# Oryza sativa LOC_Os03g64400 Expressed protein

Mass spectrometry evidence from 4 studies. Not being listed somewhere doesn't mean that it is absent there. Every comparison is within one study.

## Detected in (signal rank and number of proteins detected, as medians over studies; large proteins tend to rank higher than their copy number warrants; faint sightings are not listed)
leaf (Oryza sativa with Magnaporthe oryzae): no. 640 of 2300 (1 study)
leaf: no. 1000 of 4500 (2 studies, 650 to 1400)
shoot (Oryza sativa with Rhizoctonia solani): no. 1400 of 4300 (1 study)
shoot: no. 1500 of 4300 (1 study)
seedling: no. 2900 of 4200 (1 study)